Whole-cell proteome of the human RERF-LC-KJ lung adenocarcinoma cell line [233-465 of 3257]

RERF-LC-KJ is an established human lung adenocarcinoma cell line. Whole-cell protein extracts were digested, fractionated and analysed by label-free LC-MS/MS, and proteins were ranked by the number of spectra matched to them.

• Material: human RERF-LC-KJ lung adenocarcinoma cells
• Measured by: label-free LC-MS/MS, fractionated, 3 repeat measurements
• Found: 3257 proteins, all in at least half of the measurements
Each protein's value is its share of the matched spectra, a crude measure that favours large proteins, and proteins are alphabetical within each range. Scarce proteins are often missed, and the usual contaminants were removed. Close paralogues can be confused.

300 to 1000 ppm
ATP-binding cassette sub-family F member 1 (ABCF1) [Q8NE71]; Aconitate hydratase, mitochondrial (ACO2) [Q99798]; Fatty acid CoA ligase Acsl3 (ACSL3) [O95573]; Glycogen debranching enzyme (AGL) [P35573]; A-kinase anchor protein 9 (AKAP9) [Q99996]; Cytosolic 10-formyltetrahydrofolate dehydrogenase (ALDH1L1) [O75891]; Annexin A3 (ANXA3) [P12429]; Annexin A4 (ANXA4) [P09525]; Annexin A6 (ANXA6) [P08133]; AP-2 complex subunit beta (AP2B1) [P63010]; Rho GDP-dissociation inhibitor 1 (ARHGDIA) [P52565]; Actin-related protein 2/3 complex subunit 2 (ARPC2) [O15144]; Bifunctional purine biosynthesis protein ATIC (ATIC) [P31939]; Sarcoplasmic/endoplasmic reticulum calcium ATPase 3 (ATP2A3) [Q93084]; ATP synthase F(1) complex subunit alpha, mitochondrial (ATP5F1A) [P25705]; Ataxin-2-like protein (ATXN2L) [Q8WWM7]; Large proline-rich protein BAG6 (BAG6) [P46379]; B-cell receptor-associated protein 31 (BCAP31) [P51572]; Breast carcinoma-amplified sequence 1 (BCAS1) [O75363]; Flavin reductase (NADPH) (BLVRB) [P30043]; Complement component 1 Q subcomponent-binding protein, mitochondrial (C1QBP) [Q07021]; Calmodulin-1 (CALM1) [P0DP23]; Calpain small subunit 1 (CAPNS1) [P04632]; Caprin-1 (CAPRIN1) [Q14444]; F-actin-capping protein subunit beta (CAPZB) [P47756]; Calpastatin (CAST) [P20810]; Carbonyl reductase [NADPH] 1 (CBR1) [P16152]; T-complex protein 1 subunit beta (CCT2) [P78371]; T-complex protein 1 subunit zeta (CCT6A) [P40227].
CD2-associated protein (CD2AP) [Q9Y5K6]; CD44 antigen (CD44) [P16070]; Cyclin-dependent kinase 1 (CDK1) [P06493]; Clustered mitochondria protein homolog (CLUH) [O75153]; Calponin-3 (CNN3) [Q15417]; Catechol O-methyltransferase (COMT) [P21964]; Coatomer subunit epsilon (COPE) [O14579]; Cold shock domain-containing protein E1 (CSDE1) [O75534]; Cysteine and glycine-rich protein 1 (CSRP1) [P21291]; Catenin delta-1 (CTNND1) [O60716]; Cathepsin D (CTSD) [P07339]; Drebrin (DBN1) [Q16643]; ATP-dependent RNA helicase DDX1 (DDX1) [Q92499]; Probable ATP-dependent RNA helicase DDX17 (DDX17) [Q92841]; Spliceosome RNA helicase DDX39B (DDX39B) [Q13838]; ATP-dependent RNA helicase DDX3X (DDX3X) [O00571]; Probable ATP-dependent RNA helicase DDX5 (DDX5) [P17844]; Delta(24)-sterol reductase (DHCR24) [Q15392]; Dihydrolipoyl dehydrogenase, mitochondrial (DLD) [P09622]; Destrin (DSTN) [P60981]; Delta(3,5)-Delta(2,4)-dienoyl-CoA isomerase, mitochondrial (ECH1) [Q13011]; Enoyl-CoA hydratase, mitochondrial (ECHS1) [P30084]; Proteasome adapter and scaffold protein ECM29 (ECPAS) [Q5VYK3]; Early endosome antigen 1 (EEA1) [Q15075]; Elongation factor 1-beta (EEF1B2) [P24534]; 116 kDa U5 small nuclear ribonucleoprotein component (EFTUD2) [Q15029]; Eukaryotic translation initiation factor 2 subunit 1 (EIF2S1) [P05198]; Eukaryotic translation initiation factor 3 subunit B (EIF3B) [P55884]; Eukaryotic translation initiation factor 4 gamma 2 (EIF4G2) [P78344].
Eukaryotic translation initiation factor 5A-1 (EIF5A) [P63241]; Eukaryotic translation initiation factor 5B (EIF5B) [O60841]; Epidermal growth factor receptor kinase substrate 8-like protein 1 (EPS8L1) [Q8TE68]; Epidermal growth factor receptor kinase substrate 8-like protein 2 (EPS8L2) [Q9H6S3]; ERO1-like protein alpha (ERO1A) [Q96HE7]; Endoplasmic reticulum resident protein 29 (ERP29) [P30040]; Electron transfer flavoprotein subunit alpha, mitochondrial (ETFA) [P13804]; Electron transfer flavoprotein subunit beta (ETFB) [P38117]; Constitutive coactivator of PPAR-gamma-like protein 1 (FAM120A) [Q9NZB2]; Protein FAM83H (FAM83H) [Q6ZRV2]; Protocadherin Fat 1 (FAT1) [Q14517]; Farnesyl pyrophosphate synthase (FDPS) [P14324]; Formin-binding protein 1-like (FNBP1L) [Q5T0N5]; Ras GTPase-activating protein-binding protein 1 (G3BP1) [Q13283]; Glucose-6-phosphate 1-dehydrogenase (G6PD) [P11413]; Polypeptide N-acetylgalactosaminyltransferase 3 (GALNT3) [Q14435]; Glycine--tRNA ligase (GARS1) [P41250]; Rab GDP dissociation inhibitor beta (GDI2) [P50395]; Lactoylglutathione lyase (GLO1) [Q04760]; Glyoxalase domain-containing protein 4 (GLOD4) [Q9HC38]; GMP synthase [glutamine-hydrolyzing] (GMPS) [P49915]; Golgin subfamily A member 2 (GOLGA2) [Q08379]; Golgi membrane protein 1 (GOLM1) [Q8NBJ4]; Glucose-6-phosphate isomerase (GPI) [P06744]; Glutathione S-transferase kappa 1 (GSTK1) [Q9Y2Q3]; Trifunctional enzyme subunit alpha, mitochondrial (HADHA) [P40939]; Hepatoma-derived growth factor (HDGF) [P51858]; Hexokinase-1 (HK1) [P19367]; Heterogeneous nuclear ribonucleoprotein A3 (HNRNPA3) [P51991].
Heterogeneous nuclear ribonucleoprotein D0 (HNRNPD) [Q14103]; Heterogeneous nuclear ribonucleoprotein F (HNRNPF) [P52597]; Heterogeneous nuclear ribonucleoprotein H3 (HNRNPH3) [P31942]; Heterogeneous nuclear ribonucleoprotein L (HNRNPL) [P14866]; Isocitrate dehydrogenase [NADP] cytoplasmic (IDH1) [O75874]; Importin-5 (IPO5) [O00410]; Integrin beta-4 (ITGB4) [P16144]; Junction plakoglobin (JUP) [P14923]; Lysine--tRNA ligase (KARS1) [Q15046]; Far upstream element-binding protein 2 (KHSRP) [Q92945]; La-related protein 1 (LARP1) [Q6PKG0]; L-lactate dehydrogenase B chain (LDHB) [P07195]; Galectin-3-binding protein (LGALS3BP) [Q08380]; LIM domain and actin-binding protein 1 (LIMA1) [Q9UHB6]; Lamin-B1 (LMNB1) [P20700]; Leucine-rich repeat flightless-interacting protein 1 (LRRFIP1) [Q32MZ4]; Microtubule-actin cross-linking factor 1, isoforms 1/2/3/4/5 (MACF1) [Q9UPN3]; Mitogen-activated protein kinase 1 (MAPK1) [P28482]; Myristoylated alanine-rich C-kinase substrate (MARCKS) [P29966]; Methionine--tRNA ligase, cytoplasmic (MARS1) [P56192]; DNA replication licensing factor MCM3 (MCM3) [P25205]; DNA replication licensing factor MCM4 (MCM4) [P33991]; DNA replication licensing factor MCM5 (MCM5) [P33992]; DNA replication licensing factor MCM6 (MCM6) [Q14566]; DNA replication licensing factor MCM7 (MCM7) [P33993]; Malate dehydrogenase, cytoplasmic (MDH1) [P40925]; Mitotic interactor and substrate of PLK1 (MISP) [Q8IVT2]; Myosin phosphatase Rho-interacting protein (MPRIP) [Q6WCQ1]; Mucin-1 (MUC1) [P15941].
Myosin-14 (MYH14) [Q7Z406]; Myosin regulatory light chain 12A (MYL12A) [P19105]; Myosin light polypeptide 6 (MYL6) [P60660]; Unconventional myosin-VI (MYO6) [Q9UM54]; N-acetylneuraminate-9-phosphate synthase (NANS) [Q9NR45]; Protein Niban 2 (NIBAN2) [Q96TA1]; Nucleoside diphosphate kinase A (NME1) [P15531]; BOS complex subunit NOMO2 (NOMO2) [Q5JPE7]; Vesicle-fusing ATPase (NSF) [P46459]; 5'-nucleotidase (NT5E) [P21589]; Nuclear pore complex protein Nup153 (NUP153) [P49790]; Nuclear pore complex protein Nup155 (NUP155) [O75694]; 2-oxoglutarate dehydrogenase complex component E1 (OGDH) [Q02218]; Parkinson disease protein 7 (PARK7) [Q99497]; Poly(rC)-binding protein 1 (PCBP1) [Q15365]; Proliferating cell nuclear antigen (PCNA) [P12004]; PDZ and LIM domain protein 5 (PDLIM5) [Q96HC4]; Pyridoxal-dependent decarboxylase domain-containing protein 1 (PDXDC1) [Q6P996]; Phosphatidylethanolamine-binding protein 1 (PEBP1) [P30086]; Phosphoacetylglucosamine mutase (PGM3) [O95394]; Membrane-associated progesterone receptor component 2 (PGRMC2) [O15173]; Prohibitin 1 (PHB1) [P35232]; Serine/threonine-protein kinase N2 (PKN2) [Q16513]; Plakophilin-3 (PKP3) [Q9Y446]; Purine nucleoside phosphorylase (PNP) [P00491]; Inorganic pyrophosphatase 2, mitochondrial (PPA2) [Q9H2U2]; Serine/threonine-protein phosphatase PP1-alpha catalytic subunit (PPP1CA) [P62136]; RelA-associated inhibitor (PPP1R13L) [Q8WUF5]; Serine/threonine-protein phosphatase 2A 65 kDa regulatory subunit A alpha isoform (PPP2R1A) [P30153].
Thioredoxin-dependent peroxide reductase, mitochondrial (PRDX3) [P30048]; Peroxiredoxin-5, mitochondrial (PRDX5) [P30044]; Peroxiredoxin-6 (PRDX6) [P30041]; Proteasome subunit alpha type-1 (PSMA1) [P25786]; Proteasome subunit alpha type-3 (PSMA3) [P25788]; Proteasome subunit alpha type-5 (PSMA5) [P28066]; Proteasome subunit alpha type-7 (PSMA7) [O14818]; Proteasome subunit beta type-5 (PSMB5) [P28074]; Proteasome subunit beta type-7 (PSMB7) [Q99436]; 26S proteasome non-ATPase regulatory subunit 3 (PSMD3) [O43242]; Prostaglandin F2 receptor negative regulator (PTGFRN) [Q9P2B2]; Pyrroline-5-carboxylate reductase 1, mitochondrial (PYCR1) [P32322]; Ras-related protein Rab-10 (RAB10) [P61026]; Ras-related protein Rab-11B (RAB11B) [Q15907]; Ras-related protein Rab-14 (RAB14) [P61106]; Ras-related protein Rab-2A (RAB2A) [P61019]; Ras-related protein Rab-7a (RAB7A) [P51149]; E3 SUMO-protein ligase RanBP2 (RANBP2) [P49792]; Ran GTPase-activating protein 1 (RANGAP1) [P46060]; Ras-related protein Rap-1b (RAP1B) [P61224]; Radixin (RDX) [P35241]; Rho-associated protein kinase 2 (ROCK2) [O75116]; Large ribosomal subunit protein uL1 (RPL10A) [P62906]; Large ribosomal subunit protein uL5 (RPL11) [P62913]; Large ribosomal subunit protein uL11 (RPL12) [P30050]; Large ribosomal subunit protein eL13 (RPL13) [P26373]; Large ribosomal subunit protein eL6 (RPL6) [Q02878]; Large ribosomal subunit protein eL8 (RPL7A) [P62424]; Small ribosomal subunit protein eS10 (RPS10) [P46783].
Small ribosomal subunit protein uS11 (RPS14) [P62263]; Small ribosomal subunit protein uS9 (RPS16) [P62249]; Small ribosomal subunit protein uS13 (RPS18) [P62269]; Small ribosomal subunit protein eS7 (RPS7) [P62081]; Small ribosomal subunit protein uS4 (RPS9) [P46781]; Ribonucleoside-diphosphate reductase large subunit (RRM1) [P23921]; Reticulon-4 (RTN4) [Q9NQC3]; Protein S100-P (S100P) [P25815]; Secretory carrier-associated membrane protein 3 (SCAMP3) [O14828]; Syndecan-1 (SDC1) [P18827]; Protein transport protein Sec16A (SEC16A) [O15027]; SERPINE1 mRNA-binding protein 1 (SERBP1) [Q8NC51]; Splicing factor 3A subunit 1 (SF3A1) [Q15459]; Splicing factor 3B subunit 2 (SF3B2) [Q13435]; Splicing factor 3B subunit 3 (SF3B3) [Q15393]; Shootin-1 (SHTN1) [A0MZ66]; Neutral amino acid transporter B(0) (SLC1A5) [Q15758]; Tricarboxylate transport protein, mitochondrial (SLC25A1) [P53007]; Mitochondrial 2-oxoglutarate/malate carrier protein (SLC25A11) [Q02978]; Large neutral amino acids transporter small subunit 1 (SLC7A5) [Q01650]; STE20-like serine/threonine-protein kinase (SLK) [Q9H2G2]; SWI/SNF complex subunit SMARCC2 (SMARCC2) [Q8TAQ2]; U5 small nuclear ribonucleoprotein 200 kDa helicase (SNRNP200) [O75643]; C-Jun-amino-terminal kinase-interacting protein 4 (SPAG9) [O60271]; Signal recognition particle subunit SRP68 (SRP68) [Q9UHB9]; Signal recognition particle subunit SRP72 (SRP72) [O76094]; Serine/arginine-rich splicing factor 1 (SRSF1) [Q07955]; Serine/arginine-rich splicing factor 2 (SRSF2) [Q01130]; Serine/arginine-rich splicing factor 7 (SRSF7) [Q16629].
Stomatin (STOM) [P27105]; Serine-threonine kinase receptor-associated protein (STRAP) [Q9Y3F4]; Dolichyl-diphosphooligosaccharide--protein glycosyltransferase subunit STT3A (STT3A) [P46977]; Activated RNA polymerase II transcriptional coactivator p15 (SUB1) [P53999]; Nesprin-2 (SYNE2) [Q8WXH0]; Synaptogyrin-2 (SYNGR2) [O43760]; Transaldolase (TALDO1) [P37837]; Very-long-chain enoyl-CoA reductase (TECR) [Q9NZ01]; Transmembrane emp24 domain-containing protein 10 (TMED10) [P49755]; Transmembrane emp24 domain-containing protein 2 (TMED2) [Q15363]; 182 kDa tankyrase-1-binding protein (TNKS1BP1) [Q9C0C2]; Tumor protein D54 (TPD52L2) [O43399]; Tropomyosin alpha-3 chain (TPM3) [P06753]; Heat shock protein 75 kDa, mitochondrial (TRAP1) [Q12931]; Tripartite motif-containing protein 29 (TRIM29) [Q14134]; Elongation factor Tu, mitochondrial (TUFM) [P49411]; Thioredoxin reductase 1, cytoplasmic (TXNRD1) [Q16881]; Ubiquitin-associated protein 2-like (UBAP2L) [Q14157]; Ubiquitin-conjugating enzyme E2 L3 (UBE2L3) [P68036]; Ubiquilin-1 (UBQLN1) [Q9UMX0]; E3 ubiquitin-protein ligase UBR4 (UBR4) [Q5T4S7]; UDP-glucose:glycoprotein glucosyltransferase 1 (UGGT1) [Q9NYU2]; Regulator of nonsense transcripts 1 (UPF1) [Q92900]; Cytochrome b-c1 complex subunit 2, mitochondrial (UQCRC2) [P22695]; Ubiquitin carboxyl-terminal hydrolase 14 (USP14) [P54578]; Non-selective voltage-gated ion channel VDAC1 (VDAC1) [P21796]; Non-selective voltage-gated ion channel VDAC2 (VDAC2) [P45880]; Vacuolar protein sorting-associated protein 35 (VPS35) [Q96QK1]; Exportin-1 (XPO1) [O14980].
14-3-3 protein beta/alpha (YWHAB) [P31946].